A0A0D9S8X0 – Protein kinase domain-containing protein, Chlorocebus sabaeus

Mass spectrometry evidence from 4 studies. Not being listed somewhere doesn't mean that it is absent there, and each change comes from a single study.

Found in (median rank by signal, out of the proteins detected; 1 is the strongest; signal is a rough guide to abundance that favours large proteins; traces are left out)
- Vero E6 cells — no. 1600 of 5100 (2 studies, 730 to 2500)
- COS-7 cells — no. 2500 of 7900 (1 study)
- Vero E6 cells (Chlorocebus sabaeus with Severe acute respiratory syndrome coronavirus 2) — no. 2300 of 4400 (3 studies, 900 to 2400)